## HBP5 – SOUL heme-binding family protein in Arabidopsis thaliana [Q8VZ90]

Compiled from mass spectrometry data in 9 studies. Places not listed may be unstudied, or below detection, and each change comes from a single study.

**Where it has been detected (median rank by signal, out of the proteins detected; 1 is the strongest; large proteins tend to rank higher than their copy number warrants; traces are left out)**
rosette	no. 980 of 1600 (1 study)
seedling	no. 1900 of 5800 (3 studies, 1400 to 2300)
leaf	no. 1400 of 2900 (2 studies, 1400 to 1500)
shoot	no. 2000 of 3700 (1 study)

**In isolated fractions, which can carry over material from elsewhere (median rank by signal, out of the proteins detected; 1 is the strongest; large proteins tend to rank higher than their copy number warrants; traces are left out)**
leaf, thylakoid membranes	no. 430 of 1600 (2 studies, 260 to 610)